## PI 37:5

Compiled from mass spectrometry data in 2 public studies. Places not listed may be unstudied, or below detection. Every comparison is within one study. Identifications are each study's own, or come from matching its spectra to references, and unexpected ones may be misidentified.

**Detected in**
* liver (Mus musculus)  2 studies
* adrenal gland (Mus musculus)  1 study
* brown adipose tissue (Mus musculus)  1 study
* small intestine (Mus musculus)  1 study

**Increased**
* adrenal gland of 8-10 week old male C57BL/6J mice | Fads2 knockout vs wild type | 3.1× (n=3)
* brown adipose tissue of 8-10 week old male C57BL/6J mice | Fads2 knockout vs wild type | 5.4× (n=3)
* liver of 8-10 week old male C57BL/6J mice | Fads2 knockout vs wild type | 7.5× (n=3)